== HIBCH (3-hydroxyisobutyryl-CoA hydrolase, mitochondrial) in Chlorocebus sabaeus ==

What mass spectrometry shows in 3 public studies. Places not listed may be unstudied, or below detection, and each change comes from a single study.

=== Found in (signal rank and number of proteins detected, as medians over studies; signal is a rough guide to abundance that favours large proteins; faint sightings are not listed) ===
- Vero E6 cells (Chlorocebus sabaeus with Severe acute respiratory syndrome coronavirus 2); rank 2100 of 5200 (2 studies, 1400 to 2800)
- Vero E6 cells; rank 2200 of 5100 (2 studies, 1700 to 2800)
- COS-7 cells; rank 4200 of 7900 (1 study)